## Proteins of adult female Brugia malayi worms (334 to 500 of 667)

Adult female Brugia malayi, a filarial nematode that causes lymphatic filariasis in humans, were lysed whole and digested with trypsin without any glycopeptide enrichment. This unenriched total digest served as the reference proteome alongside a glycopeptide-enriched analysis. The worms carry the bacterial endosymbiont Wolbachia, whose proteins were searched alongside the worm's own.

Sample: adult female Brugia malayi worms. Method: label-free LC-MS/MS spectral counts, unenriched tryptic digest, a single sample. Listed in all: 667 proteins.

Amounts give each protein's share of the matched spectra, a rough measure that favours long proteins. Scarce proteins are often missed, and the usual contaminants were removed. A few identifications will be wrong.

rank	symbol	name	share (ppm)
334	Bm4305	Bm4305	870
335	Bm4209	fumarate reductase (NADH)	870
336	Bma-hsp-25	BMA-HSP-25, isoform c	870
337	bma-pat-6	BMA-PAT-6	870
338	bma-rpl-4	60S ribosomal protein L4, putative	870
339	Bm1972	EGF-like domain containing protein	870
340	Bma-erp-1	BMA-ERP-1, isoform g	730
341	Bma-sar-1	small monomeric GTPase	730
342	bma-copd-1	Coatomer subunit delta	730
343	bma-copg-1	Gamma-coat protein	730
344	bma-smo-1	Small ubiquitin-related modifier	730
345	Bma-aqp-7	BMA-AQP-7	730
346	Bma-lec-5	Galectin	730
347	Bma-pqn-22	BMA-PQN-22	730
348	Bm16888	Bm16888	730
349	bma-hxk-1.1	Phosphotransferase	730
350	Bma-nol-56	Nucleolar protein 56	730
351	Bm1978	Hypothetical 111.2 kDa protein C05D11.1 in chromosome III, putative	730
352	Bm4279	Nuclear migration protein nudC	730
353	bma-gana-1	Alpha-galactosidase	730
354	bma-lec-4	Galectin	730
355	Bm1692	Bm1692	730
356	Bm5037	Bm5037	730
357	Bm4457	Receptor expression-enhancing protein	730
358	bma-cha-1	Choline O-acetyltransferase	730
359	bma-rps-5	40S ribosomal protein S5, putative	730
360	Bm13892	Adenine phosphoribosyltransferase	730
361	Bm18095	Beta-lactamase domain-containing protein	730
362	Bm8157	Bm8157, isoform d	730
363	bma-rpl-10.2	Large ribosomal subunit protein uL16	730
364	Bm4166	arginine kinase	730
365	Bma-sft-4	BMA-SFT-4	730
366	bma-rpl-1	Ribosomal protein	730
367	bma-rps-0	Small ribosomal subunit protein uS2	730
368	Bm1_44725	GTP-binding nuclear protein Ran	730
369	bma-pas-3	Proteasome subunit alpha type	730
370	Bm4435	Bm4435	730
371	bma-vha-8	V-type proton ATPase subunit E	730
372	Bma-rps-18	Small ribosomal subunit protein uS13	730
373	Bma-plst-1	BMA-PLST-1	730
374	Bm10770	Bm10770	730
375	Bm10580	Uncharacterized protein	730
376	Bma-let-2	BMA-LET-2	730
377	Bm2196	Bm2195, isoform a	730
378	bma-mlc-5	BMA-MLC-5	730
379	Bma-ddb-1	BMA-DDB-1, isoform e	730
380	Bm9712	Oxidoreductase, short chain dehydrogenase/reductase family protein	730
381	Bm10834	Bm10834	730
382	bma-snr-4	Small nuclear ribonucleoprotein Sm D2	730
383	Bma-pdha-1.2	Pyruvate dehydrogenase E1 component subunit alpha	730
384	Bm4425	60S ribosomal protein L23a, putative	730
385	Bma-ttll-12	BMA-TTLL-12	730
386	Bma-cah-3	Carbonic anhydrase	730
387	Bm2144	Bm2144	730
388	bma-ostd-1	Dolichyl-diphosphooligosaccharide--protein glycosyltransferase subunit 2	730
389	Bm13860	ATP synthase subunit gamma	730
390	Bma-daf-41	Hypothetical 19.4 kDa protein ZC395.10 in chromosome III, putative	730
391	Bm8557	ATP-dependent 6-phosphofructokinase	730
392	Bm13762	Phosphate carrier protein, mitochondrial	730
393	bma-icd-1	Transcription factor BTF3	730
394	bma-rps-4	40S ribosomal protein S4	730
395	Bma-mag-1	BMA-MAG-1	730
396	bma-cyc-1	BMA-CYC-1	730
397	bma-rps-12	40S ribosomal protein S12	730
398	Bm10549	Bm10549	730
399	bma-vha-9	V-type proton ATPase subunit F	730
400	Bma-atp-4	ATP synthase-coupling factor 6, mitochondrial	730
401	bma-aagr-4	BMA-AAGR-4	730
402	Bm6124	Serine/arginine-rich splicing factor 5	730
403	bma-ppm-1.a	BMA-PPM-1	730
404	Bm13978	mannose-6-phosphate isomerase	730
405	Bma-cpn-3	Calponin-homology (CH) domain-containing protein	730
406	NDK	Nucleoside diphosphate kinase	730
407	Bma-hsp-17	SHSP domain-containing protein	730
408	Bm9740	Bm9740	730
409	bma-atp-3	Oligomycin sensitivity conferral protein	730
410	Bm10179	N-acetyltransferase domain-containing protein	730
411	bma-vha-10	V-type proton ATPase subunit G	730
412	Bma-pbs-4	Proteasome subunit beta	730
413	Bm6960	Positive cofactor 2 glutamine/Q-rich-associated protein, putative	730
414	Bma-dnj-13	DnaJ homolog subfamily B member 13	730
415	bma-ucr-2.3	Bm5980	730
416	Bm1593	NUC domain-containing protein	730
417	bma-cul-2	Cullin-2	580
418	Bma-calu-2	Reticulocalbin-3	580
419	bma-vps-32.1	Bm2970	580
420	Bm2916	Galectin	580
421	Bm2228	Protein quiver	580
422	Bma-gsnl-1	Gelsolin-like domain-containing protein	580
423	Bma-bub-3	BMA-BUB-3, isoform d	580
424	Bm17575	N-acyl-aliphatic-L-amino acid amidohydrolase	580
425	Bm4901	Haloacid dehalogenase-like hydrolase domain-containing protein 2	580
426	Bm13718	60S ribosomal protein L11, putative	580
427	Bm1_18850	Bm2551	580
428	Bm5135	Bm5135, isoform d	580
429	Bma-emb-9	Collagen alpha, putative	580
430	Bm5198	Bm5198	580
431	Bm8524	Actin 2, putative	580
432	Bma-dhs-2.5	Bm4431	580
433	bma-gmpr-1	GMP reductase	580
434	Bm7191	Bm7191	580
435	Bm14086	Electron transfer flavoprotein subunit alpha	580
436	bma-rab-5.2	small monomeric GTPase	580
437	Bm9909	Bm9909, isoform c	580
438	Bma-tag-210	Obg-like ATPase 1	580
439	Bm1_13345	Secreted protein	580
440	Bma-fln-1.2	Calponin-homology (CH) domain-containing protein	580
441	bma-cav-1	BMA-CAV-1	580
442	Bm6095	Epoxide hydrolase	580
443	bma-rps-19.2	40S ribosomal protein S19S, putative	580
444	Bm10921	Bm10921, isoform d	580
445	Bm4677	Flavin-containing monooxygenase	580
446	bma-eef-1b.1.1	BMA-EEF-1B.2, isoform a	580
447	Bm4962	Bm4962	580
448	Bma-elb-1	Ubiquitin-like domain-containing protein	580
449	Bma-mec-7	Tubulin beta chain	580
450	Bm5196	Elongation factor 1-alpha	580
451	bma-aagr-2	alpha-glucosidase	580
452	bma-cdk-1.2	Bm5591	580
453	BMBAC01L03.02	Cleavage and polyadenylation specificity factor subunit 5	580
454	Bm2874	Histone H2B	580
455	Bm11073	Uncharacterized protein	580
456	bma-rpn-9	26S proteasome non-ATPase regulatory subunit 13	580
457	Bm3796	Major sperm protein	580
458	Bma-pbs-1	Proteasome subunit beta	580
459	Bm13887	Bm13887	580
460	Bma-gsy-1	Glycogen [starch] synthase	580
461	Bm10850	Fatty-acid and retinol-binding protein 1	580
462	bma-arx-1	Actin-related protein 3	580
463	bma-mec-12	Tubulin alpha chain	580
464	Bm9083	Lactoylglutathione lyase	580
465	bma-acin-1	BMA-ACIN-1, isoform a	580
466	Bm6484	Bm6484	580
467	Bm1_42140	ATPase ASNA1 homolog	580
468	Bm3618	Papain family cysteine protease containing protein	580
469	bma-gpb-1	Guanine nucleotide-binding protein subunit beta-1	580
470	Bm7673	Bm7673	580
471	Bm2854	Bm2854	580
472	bma-wah-1	BMA-WAH-1	580
473	bma-rpn-3	BMA-RPN-3	580
474	Bm8092	Collagenase NC10 and Endostatin family protein	580
475	Bm3826	Profilin	580
476	Bma-pas-7	BMA-PAS-7	580
477	bma-ttr-51	BMA-TTR-51	580
478	Bm10339	Bm10339	580
479	bma-cap-2	F-actin-capping protein subunit beta	580
480	bma-rpl-5	Large ribosomal subunit protein uL18	580
481	Bm9393	Bm9393, isoform a	580
482	bma-rab-14	Ras-related protein Rab-14	580
483	Bm4803	arginine kinase	580
484	Bm7619	Bm7619	580
485	bma-scl-11.3	Bm4233, isoform a	580
486	Bm9285	Bm9285	580
487	Bm6322	Phosphoglycerate mutase family protein	580
488	bma-idha-1	Isocitrate dehydrogenase	580
489	Bma-tag-18	BMA-TAG-18	580
490	Bm1_01905	CAP protein	580
491	Bma-dhc-1	Dynein heavy chain, cytoplasmic	580
492	bma-vha-15	V-type proton ATPase subunit H	580
493	Bma-rsp-3.3	RRM domain-containing protein	580
494	bma-ahsa-1	Bm1892	580
495	bma-unc-60	Bm14711	580
496	Bm7915	Enteropeptidase, putative	580
497	bma-rps-7	40S ribosomal protein S7	580
498	Bm9715	Bm9715, isoform a	580
499	Bm5878	Bm5878	580
500	bma-ctsa-1.1	Carboxypeptidase	580